ftsZ1 Cell division protein FtsZ in Rhizobium favelukesii [W6RT40]

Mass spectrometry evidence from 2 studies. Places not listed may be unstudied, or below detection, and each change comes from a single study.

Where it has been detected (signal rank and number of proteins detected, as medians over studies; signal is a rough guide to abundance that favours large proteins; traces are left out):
- cultured cells | #280 of 3300 (1 study)

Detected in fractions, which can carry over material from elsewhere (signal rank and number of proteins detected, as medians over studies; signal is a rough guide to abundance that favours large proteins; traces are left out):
- cultured cells, membranes | #110 of 2800 (1 study)
- cultured cells, cytosol | #410 of 1800 (1 study)